**Human HepG2 hepatoma cells treated with the iron chelator DFX versus untreated cells**

HepG2 cells, a human liver cancer line, were exposed to the iron chelator DFX and compared with untreated cells by whole-cell proteomics. Removing iron inhibits the iron-dependent prolyl hydroxylases that normally mark hypoxia-inducible factor 1-alpha (HIF-1α) for degradation, so iron chelation mimics low oxygen. The study asked why iron deficiency impairs the mitochondrial unfolded protein response, and it focused on mitochondrial proteins involved in protein synthesis and import.

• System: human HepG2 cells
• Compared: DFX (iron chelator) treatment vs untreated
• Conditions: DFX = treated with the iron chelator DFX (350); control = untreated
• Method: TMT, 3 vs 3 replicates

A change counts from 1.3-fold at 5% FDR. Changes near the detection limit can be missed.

Of 4081 proteins tested, 33 were higher and 2 lower in “DFX” than in “control”.

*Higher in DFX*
gene_name,name,factor,consistent_replicates
HIF1A,Hypoxia-inducible factor 1-alpha,8×,3/3
BNIP3,BCL2/adenovirus E1B 19 kDa protein-interacting protein 3,3.5×,3/3
ANKRD13A,Ankyrin repeat domain-containing protein 13A,2.8×,3/3
PLOD2,"Procollagen-lysine,2-oxoglutarate 5-dioxygenase 2",2.7×,3/3
SERPINE1,Plasminogen activator inhibitor 1,2.6×,3/3
P4HA2,Prolyl 4-hydroxylase subunit alpha-2,2.4×,3/3
KDM5B,Lysine-specific demethylase 5B,2.3×,3/3
NDRG1,Protein NDRG1,2×,3/3
VAMP5,Vesicle-associated membrane protein 5,1.9×,3/3
ARG1,Arginase-1,1.8×,3/3
IGFBP1,Insulin-like growth factor-binding protein 1,1.8×,3/3
KDM5C,Lysine-specific demethylase 5C,1.8×,3/3
EGLN1,Egl nine homolog 1,1.7×,3/3
GDF15,Growth/differentiation factor 15,1.7×,3/3
COL18A1,Collagen alpha-1(XVIII) chain,1.6×,3/3
PFKFB4,"6-phosphofructo-2-kinase/fructose-2,6-bisphosphatase 4",1.6×,3/3
HK2,Hexokinase-2,1.6×,3/3
P4HA1,Prolyl 4-hydroxylase subunit alpha-1,1.6×,3/3
KDM3A,Lysine-specific demethylase 3A,1.5×,3/3
ERO1A,ERO1-like protein alpha,1.5×,3/3
MTCL2,Microtubule cross-linking factor 2,1.5×,3/3
TNS1,Tensin-1,1.5×,3/3
TMCC1,Transmembrane and coiled-coil domains protein 1,1.5×,3/3
TNIP1,TNFAIP3-interacting protein 1,1.5×,3/3
RAB42,Ras-related protein Rab-42,1.5×,3/3
RHOF,Rho-related GTP-binding protein RhoF,1.4×,3/3
RBBP6,E3 ubiquitin-protein ligase RBBP6,1.4×,3/3
ALDOC,Fructose-bisphosphate aldolase C,1.4×,3/3
ENO2,Gamma-enolase,1.4×,3/3
FAM162A,Protein FAM162A,1.4×,3/3
CSRP2,Cysteine and glycine-rich protein 2,1.4×,3/3
ALDOA,Fructose-bisphosphate aldolase A,1.4×,3/3
GBE1,"1,4-alpha-glucan-branching enzyme",1.4×,3/3

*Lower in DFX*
gene,protein_name,factor,consistent_replicates
KLB,Beta-klotho,2×,3/3
BAG4,BAG family molecular chaperone regulator 4,1.3×,3/3

HIF-1α itself shows the largest rise, and many of the other increased proteins are classic HIF targets: BNIP3, NDRG1, EGLN1, the collagen-modifying hydroxylases P4HA1, P4HA2 and PLOD2, and the glycolytic enzymes HK2, PFKFB4, ALDOA and ALDOC. The iron-dependent histone demethylases KDM3A, KDM5B and KDM5C also go up. A small fraction of the measured proteins pass the test, and few of those are decreases.